# pir-1, RNA/RNP complex-1-interacting phosphatase homolog in Caenorhabditis elegans [Q22707]

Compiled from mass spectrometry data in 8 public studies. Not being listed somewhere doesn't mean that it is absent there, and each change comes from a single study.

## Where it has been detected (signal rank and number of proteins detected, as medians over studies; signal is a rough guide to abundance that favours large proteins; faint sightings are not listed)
* whole organism | no. 2700 of 5300 (1 study)
* whole body | no. 3100 of 5300 (3 studies, 2100 to 3700)
* whole animal | no. 3200 of 5500 (2 studies, 2800 to 3500)
* young adult | no. 3600 of 5400 (1 study)

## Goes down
* day 6 vs day 0, wild type, in insoluble protein aggregates from Caenorhabditis elegans: 1.5× (n=3)